## Chlorocebus sabaeus ILK (Integrin linked kinase)

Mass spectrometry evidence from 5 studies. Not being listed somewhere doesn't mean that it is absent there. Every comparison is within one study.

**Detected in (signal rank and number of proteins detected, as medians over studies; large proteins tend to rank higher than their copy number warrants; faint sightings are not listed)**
Vero E6 cells (Chlorocebus sabaeus with Severe acute respiratory syndrome coronavirus 2) [rank 940 of 4300 (4 studies, 730 to 1200)]
Vero E6 cells [rank 1100 of 5100 (2 studies, 700 to 1400)]
COS-7 cells [rank 3000 of 7900 (1 study)]